== Protein content of human RD rhabdomyosarcoma cells infected with enterovirus A71 (rows 1–259 of 2598) ==

RD cells, a human rhabdomyosarcoma line widely used to grow enteroviruses, were infected with enterovirus A71 at a low multiplicity for 1 h. They were then kept for 24 h in low-serum medium containing PBS, the vehicle control in a study of the herbal formula Pien Tze Huang, before whole-cell lysis in urea. EV-A71 is the main cause of severe hand, foot and mouth disease in children.

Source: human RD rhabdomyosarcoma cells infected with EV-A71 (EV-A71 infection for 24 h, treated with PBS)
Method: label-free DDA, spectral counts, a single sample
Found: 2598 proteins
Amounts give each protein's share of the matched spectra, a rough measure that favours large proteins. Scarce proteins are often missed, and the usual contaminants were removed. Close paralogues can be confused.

1. GAPDH, Glyceraldehyde-3-phosphate dehydrogenase: 0.46%
2. HSPD1, 60 kDa heat shock protein, mitochondrial: 0.41%
3. VIM, Vimentin: 0.39%
4. DYNC1H1, Cytoplasmic dynein 1 heavy chain 1: 0.37%
5. ACTB, Actin, cytoplasmic 1: 0.35%
6. HSP90AA1, Heat shock protein HSP 90-alpha: 0.33%
7. EEF1A1, Elongation factor 1-alpha 1: 0.32%
8. ENO1, Alpha-enolase: 0.31%
9. TUBB, Tubulin beta chain: 0.3%
10. NCL, Nucleolin: 0.28%
11. EEF2, Elongation factor 2: 0.28%
12. FASN, Fatty acid synthase: 0.28%
13. PRKDC, DNA-dependent protein kinase catalytic subunit: 0.27%
14. FLNC, Filamin-C: 0.26%
15. HSPA8, Heat shock cognate 71 kDa protein: 0.24%
16. TUBA1B, Tubulin alpha-1B chain: 0.24%
17. HSP90B1, Endoplasmin: 0.24%
18. HNRNPA2B1, Heterogeneous nuclear ribonucleoproteins A2/B1: 0.23%
19. HSP90AB1, Heat shock protein HSP 90-beta: 0.22%
20. MYH9, Myosin-9: 0.22%
21. PKM, Pyruvate kinase PKM: 0.21%
22. IGF2R, Cation-independent mannose-6-phosphate receptor: 0.2%
23. H2BC12L, Histone H2B type F-S: 0.2%
24. CLTC, Clathrin heavy chain 1: 0.2%
25. ALDOA, Fructose-bisphosphate aldolase A: 0.2%
26. H2AC7, Histone H2A type 1-D: 0.19%
27. H4C1, Histone H4: 0.19%
28. PDIA4, Protein disulfide-isomerase A4: 0.18%
29. HSPA5, Endoplasmic reticulum chaperone BiP: 0.18%
30. XRCC6, X-ray repair cross-complementing protein 6: 0.18%
31. LRPPRC, Leucine-rich PPR motif-containing protein, mitochondrial: 0.18%
32. DDX21, Nucleolar RNA helicase 2: 0.18%
33. LMNA, Prelamin-A/C: 0.17%
34. ILF3, Interleukin enhancer-binding factor 3: 0.17%
35. SSB, Lupus La protein: 0.17%
36. PRPF8, Pre-mRNA-processing-splicing factor 8: 0.17%
37. PDIA3, Protein disulfide-isomerase A3: 0.17%
38. FLNA, Filamin-A: 0.17%
39. HNRNPM, Heterogeneous nuclear ribonucleoprotein M: 0.17%
40. EIF3A, Eukaryotic translation initiation factor 3 subunit A: 0.17%
41. RPL4, Large ribosomal subunit protein uL4: 0.16%
42. STIP1, Stress-induced-phosphoprotein 1: 0.16%
43. VCL, Vinculin: 0.16%
44. HSPA9, Stress-70 protein, mitochondrial: 0.16%
45. HNRNPC, Heterogeneous nuclear ribonucleoproteins C1/C2: 0.16%
46. EEF1G, Elongation factor 1-gamma: 0.15%
47. PGK1, Phosphoglycerate kinase 1: 0.15%
48. ANXA6, Annexin A6: 0.15%
49. YWHAE, 14-3-3 protein epsilon: 0.15%
50. SPTAN1, Spectrin alpha chain, non-erythrocytic 1: 0.15%
51. MSN, Moesin: 0.15%
52. TOP1, DNA topoisomerase 1: 0.14%
53. PARP1, Poly [ADP-ribose] polymerase 1: 0.14%
54. DDX5, Probable ATP-dependent RNA helicase DDX5: 0.14%
55. EIF4G1, Eukaryotic translation initiation factor 4 gamma 1: 0.14%
56. SPTBN1, Spectrin beta chain, non-erythrocytic 1: 0.14%
57. VCP, Transitional endoplasmic reticulum ATPase: 0.14%
58. RPS3A, Small ribosomal subunit protein eS1: 0.14%
59. HNRNPA1, Heterogeneous nuclear ribonucleoprotein A1: 0.14%
60. EIF5B, Eukaryotic translation initiation factor 5B: 0.14%
61. CCT5, T-complex protein 1 subunit epsilon: 0.14%
62. CAD, Multifunctional protein CAD: 0.14%
63. HYOU1, Hypoxia up-regulated protein 1: 0.14%
64. EIF4A1, Eukaryotic initiation factor 4A-I: 0.13%
65. HNRNPK, Heterogeneous nuclear ribonucleoprotein K: 0.13%
66. HNRNPU, Heterogeneous nuclear ribonucleoprotein U: 0.13%
67. EPRS1, Bifunctional glutamate/proline--tRNA ligase: 0.13%
68. DHX9, ATP-dependent RNA helicase A: 0.13%
69. XRCC5, X-ray repair cross-complementing protein 5: 0.13%
70. CCT8, T-complex protein 1 subunit theta: 0.13%
71. ANXA1, Annexin A1: 0.13%
72. ANXA5, Annexin A5: 0.13%
73. SNRNP200, U5 small nuclear ribonucleoprotein 200 kDa helicase: 0.13%
74. MYH10, Myosin-10: 0.13%
75. MKI67, Proliferation marker protein Ki-67: 0.13%
76. CCT7, T-complex protein 1 subunit eta: 0.12%
77. ANXA2, Annexin A2: 0.12%
78. RPL3, Large ribosomal subunit protein uL3: 0.12%
79. NES, Nestin: 0.12%
80. ACTN4, Alpha-actinin-4: 0.12%
81. PRDX1, Peroxiredoxin-1: 0.12%
82. SUPT16H, FACT complex subunit SPT16: 0.12%
83. DES, Desmin: 0.12%
84. SERPINH1, Serpin H1: 0.12%
85. HSPA4, Heat shock 70 kDa protein 4: 0.12%
86. MATR3, Matrin-3: 0.12%
87. NONO, Non-POU domain-containing octamer-binding protein: 0.12%
88. LDHA, L-lactate dehydrogenase A chain: 0.12%
89. TPI1, Triosephosphate isomerase: 0.12%
90. FKBP4, Peptidyl-prolyl cis-trans isomerase FKBP4: 0.12%
91. RPS3, Small ribosomal subunit protein uS3: 0.12%
92. AHCY, Adenosylhomocysteinase: 0.12%
93. TCP1, T-complex protein 1 subunit alpha: 0.11%
94. FSCN1, Fascin: 0.11%
95. SERBP1, SERPINE1 mRNA-binding protein 1: 0.11%
96. SF3B1, Splicing factor 3B subunit 1: 0.11%
97. ATP5F1A, ATP synthase F(1) complex subunit alpha, mitochondrial: 0.11%
98. SYNCRIP, Heterogeneous nuclear ribonucleoprotein Q: 0.11%
99. CHD4, Chromodomain-helicase-DNA-binding protein 4: 0.11%
100. SMC2, Structural maintenance of chromosomes protein 2: 0.11%
101. CCT3, T-complex protein 1 subunit gamma: 0.11%
102. GSN, Gelsolin: 0.11%
103. TFRC, Transferrin receptor protein 1: 0.11%
104. YARS1, Tyrosine--tRNA ligase, cytoplasmic: 0.11%
105. HNRNPA3, Heterogeneous nuclear ribonucleoprotein A3: 0.11%
106. CALR, Calreticulin: 0.11%
107. PABPC1, Polyadenylate-binding protein 1: 0.11%
108. RPN1, Dolichyl-diphosphooligosaccharide--protein glycosyltransferase subunit 1: 0.11%
109. ACLY, ATP-citrate synthase: 0.11%
110. PA2G4, Proliferation-associated protein 2G4: 0.11%
111. GANAB, Neutral alpha-glucosidase AB: 0.11%
112. RSL1D1, Ribosomal L1 domain-containing protein 1: 0.11%
113. UBA1, Ubiquitin-like modifier-activating enzyme 1: 0.11%
114. TKT, Transketolase: 0.11%
115. SRSF1, Serine/arginine-rich splicing factor 1: 0.11%
116. EIF3C, Eukaryotic translation initiation factor 3 subunit C: 0.11%
117. CKB, Creatine kinase B-type: 0.11%
118. RACK1, Small ribosomal subunit protein RACK1: 0.1%
119. COL14A1, Collagen alpha-1(XIV) chain: 0.1%
120. PGAM1, Phosphoglycerate mutase 1: 0.1%
121. ATP5F1B, ATP synthase F(1) complex subunit beta, mitochondrial: 0.1%
122. TLN1, Talin-1: 0.1%
123. HDLBP, Vigilin: 0.1%
124. COLGALT1, Procollagen galactosyltransferase 1: 0.1%
125. TUFM, Elongation factor Tu, mitochondrial: 0.1%
126. SRRM2, Serine/arginine repetitive matrix protein 2: 0.1%
127. TARS1, Threonine--tRNA ligase 1, cytoplasmic: 0.1%
128. RPL7A, Large ribosomal subunit protein eL8: 0.1%
129. PSMC2, 26S proteasome regulatory subunit 7: 0.1%
130. ATIC, Bifunctional purine biosynthesis protein ATIC: 0.1%
131. HMGB1, High mobility group protein B1: 0.1%
132. HNRNPD, Heterogeneous nuclear ribonucleoprotein D0: 0.1%
133. MDH2, Malate dehydrogenase, mitochondrial: 0.1%
134. PFN1, Profilin-1: 0.1%
135. RPL5, Large ribosomal subunit protein uL18: 0.1%
136. ASS1, Argininosuccinate synthase: 0.1%
137. PRDX6, Peroxiredoxin-6: 0.1%
138. CYRIB, CYFIP-related Rac1 interactor B: 0.1%
139. IQGAP1, Ras GTPase-activating-like protein IQGAP1: 0.1%
140. MYBBP1A, Myb-binding protein 1A: 0.1%
141. HADHA, Trifunctional enzyme subunit alpha, mitochondrial: 0.1%
142. CCT2, T-complex protein 1 subunit beta: 0.1%
143. TMPO, Lamina-associated polypeptide 2, isoform alpha: 0.099%
144. SND1, Staphylococcal nuclease domain-containing protein 1: 0.099%
145. SRRT, Serrate RNA effector molecule homolog: 0.099%
146. PPIA, Peptidyl-prolyl cis-trans isomerase A: 0.099%
147. NOP56, Nucleolar protein 56: 0.099%
148. CSDE1, Cold shock domain-containing protein E1: 0.099%
149. MCM2, DNA replication licensing factor MCM2: 0.099%
150. CANX, Calnexin: 0.099%
151. SSRP1, FACT complex subunit SSRP1: 0.099%
152. GDI2, Rab GDP dissociation inhibitor beta: 0.099%
153. HNRNPL, Heterogeneous nuclear ribonucleoprotein L: 0.099%
154. CFL1, Cofilin-1: 0.095%
155. SMC1A, Structural maintenance of chromosomes protein 1A: 0.095%
156. LARS1, Leucine--tRNA ligase, cytoplasmic: 0.095%
157. LMNB2, Lamin-B2: 0.095%
158. APEX1, DNA repair nuclease/redox regulator APEX1: 0.095%
159. EIF2S2, Eukaryotic translation initiation factor 2 subunit 2: 0.095%
160. DDX46, Probable ATP-dependent RNA helicase DDX46: 0.095%
161. CALD1, Caldesmon: 0.095%
162. MAP4, Microtubule-associated protein 4: 0.095%
163. PSMD2, 26S proteasome non-ATPase regulatory subunit 2: 0.095%
164. TOP2A, DNA topoisomerase 2-alpha: 0.095%
165. PCBP1, Poly(rC)-binding protein 1: 0.092%
166. RPS9, Small ribosomal subunit protein uS4: 0.092%
167. DNMT1, DNA (cytosine-5)-methyltransferase 1: 0.092%
168. DDX39B, Spliceosome RNA helicase DDX39B: 0.092%
169. PLOD1, Procollagen-lysine,2-oxoglutarate 5-dioxygenase 1: 0.092%
170. DDX3X, ATP-dependent RNA helicase DDX3X: 0.092%
171. TRIM28, Transcription intermediary factor 1-beta: 0.092%
172. MCM6, DNA replication licensing factor MCM6: 0.092%
173. RAN, GTP-binding nuclear protein Ran: 0.092%
174. RBMX, RNA-binding motif protein, X chromosome: 0.092%
175. VDAC1, Non-selective voltage-gated ion channel VDAC1: 0.089%
176. SEPTIN7, Septin-7: 0.089%
177. EIF3B, Eukaryotic translation initiation factor 3 subunit B: 0.089%
178. CCT4, T-complex protein 1 subunit delta: 0.089%
179. PPIB, Peptidyl-prolyl cis-trans isomerase B: 0.089%
180. RPL6, Large ribosomal subunit protein eL6: 0.089%
181. RPL8, Large ribosomal subunit protein uL2: 0.089%
182. RUVBL2, RuvB-like 2: 0.089%
183. NUDC, Nuclear migration protein nudC: 0.089%
184. PSMC1, 26S proteasome regulatory subunit 4: 0.089%
185. DNAJC7, DnaJ homolog subfamily C member 7: 0.089%
186. ILF2, Interleukin enhancer-binding factor 2: 0.086%
187. G3BP1, Ras GTPase-activating protein-binding protein 1: 0.086%
188. NOP2, 28S rRNA (cytosine(4447)-C(5))-methyltransferase: 0.086%
189. DDX17, Probable ATP-dependent RNA helicase DDX17: 0.086%
190. SLC25A5, ADP/ATP translocase 2: 0.086%
191. MCM3, DNA replication licensing factor MCM3: 0.086%
192. SAFB, Scaffold attachment factor B1: 0.086%
193. RPS27A, Ubiquitin-ribosomal protein eS31 fusion protein: 0.086%
194. CCT6A, T-complex protein 1 subunit zeta: 0.086%
195. HNRNPR, Heterogeneous nuclear ribonucleoprotein R: 0.086%
196. DHX15, ATP-dependent RNA helicase DHX15: 0.086%
197. LDHB, L-lactate dehydrogenase B chain: 0.086%
198. STAU1, Double-stranded RNA-binding protein Staufen homolog 1: 0.086%
199. RPL17, Large ribosomal subunit protein uL22: 0.083%
200. IMMT, MICOS complex subunit MIC60: 0.083%
201. TRIM72, Tripartite motif-containing protein 72: 0.083%
202. GART, Trifunctional purine biosynthetic protein adenosine-3: 0.083%
203. THRAP3, Thyroid hormone receptor-associated protein 3: 0.083%
204. ARCN1, Coatomer subunit delta: 0.083%
205. RPL23, Large ribosomal subunit protein uL14: 0.083%
206. GARS1, Glycine--tRNA ligase: 0.083%
207. NARS1, Asparagine--tRNA ligase, cytoplasmic: 0.083%
208. YWHAZ, 14-3-3 protein zeta/delta: 0.083%
209. SFPQ, Splicing factor, proline- and glutamine-rich: 0.083%
210. RPL7, Large ribosomal subunit protein uL30: 0.083%
211. SMARCA5, SWI/SNF-related matrix-associated actin-dependent regulator of chromatin subfamily A member 5: 0.083%
212. EIF4G2, Eukaryotic translation initiation factor 4 gamma 2: 0.083%
213. USP14, Ubiquitin carboxyl-terminal hydrolase 14: 0.083%
214. CACYBP, Calcyclin-binding protein: 0.079%
215. PGD, 6-phosphogluconate dehydrogenase, decarboxylating: 0.079%
216. KLHL41, Kelch-like protein 41: 0.079%
217. KIF5B, Kinesin-1 heavy chain: 0.079%
218. RPSA, Small ribosomal subunit protein uS2: 0.079%
219. DKC1, H/ACA ribonucleoprotein complex subunit DKC1: 0.079%
220. IGF2BP3, Insulin-like growth factor 2 mRNA-binding protein 3: 0.079%
221. GLUD1, Glutamate dehydrogenase 1, mitochondrial: 0.079%
222. PAICS, Bifunctional phosphoribosylaminoimidazole carboxylase/phosphoribosylaminoimidazole succinocarboxamide synthetase: 0.079%
223. SHMT2, Serine hydroxymethyltransferase, mitochondrial: 0.079%
224. PYGB, Glycogen phosphorylase, brain form: 0.079%
225. EHD4, EH domain-containing protein 4: 0.079%
226. ZC3HAV1, Zinc finger CCCH-type antiviral protein 1: 0.079%
227. NPEPPS, Puromycin-sensitive aminopeptidase: 0.079%
228. NAA15, N-alpha-acetyltransferase 15, NatA auxiliary subunit: 0.079%
229. IMPDH2, Inosine-5'-monophosphate dehydrogenase 2: 0.079%
230. DARS1, Aspartate--tRNA ligase, cytoplasmic: 0.079%
231. ALDH18A1, Delta-1-pyrroline-5-carboxylate synthase: 0.079%
232. GTPBP4, GTP-binding protein 4: 0.079%
233. CAND1, Cullin-associated NEDD8-dissociated protein 1: 0.079%
234. PLOD3, Multifunctional procollagen lysine hydroxylase and glycosyltransferase LH3: 0.079%
235. SF3B2, Splicing factor 3B subunit 2: 0.079%
236. UBTF, Nucleolar transcription factor 1: 0.079%
237. STAT1, Signal transducer and activator of transcription 1-alpha/beta: 0.076%
238. P4HA1, Prolyl 4-hydroxylase subunit alpha-1: 0.076%
239. BZW1, eIF5-mimic protein 2: 0.076%
240. GFPT1, Glutamine--fructose-6-phosphate aminotransferase [isomerizing] 1: 0.076%
241. IARS1, Isoleucine--tRNA ligase, cytoplasmic: 0.076%
242. PSMD11, 26S proteasome non-ATPase regulatory subunit 11: 0.076%
243. ACTN1, Alpha-actinin-1: 0.076%
244. RPS18, Small ribosomal subunit protein uS13: 0.076%
245. RPS4X, Small ribosomal subunit protein eS4, X isoform: 0.076%
246. PSMC5, 26S proteasome regulatory subunit 8: 0.076%
247. RUVBL1, RuvB-like 1: 0.076%
248. FXR1, RNA-binding protein FXR1: 0.076%
249. RPL12, Large ribosomal subunit protein uL11: 0.076%
250. OLA1, Obg-like ATPase 1: 0.076%
251. MCM5, DNA replication licensing factor MCM5: 0.076%
252. LAMB1, Laminin subunit beta-1: 0.076%
253. MAP2K1, Dual specificity mitogen-activated protein kinase kinase 1: 0.076%
254. NME2, Nucleoside diphosphate kinase B: 0.076%
255. CDK1, Cyclin-dependent kinase 1: 0.076%
256. CAP1, Adenylyl cyclase-associated protein 1: 0.076%
257. MAGED2, Melanoma-associated antigen D2: 0.076%
258. U2SURP, U2 snRNP-associated SURP motif-containing protein: 0.073%
259. ABCF1, ATP-binding cassette sub-family F member 1: 0.073%

Glycolytic enzymes, chaperones such as HSP60, HSP90 and HSC70, translation factors, cytoskeletal proteins and histones lead the list, as expected for a whole-cell lysate. Filamin-C, a muscle-type filamin, ranks among the most abundant proteins, in keeping with the line's muscle origin. Amounts come from spectral counts, which favour very large proteins such as the cytoplasmic dynein heavy chain and DNA-PKcs.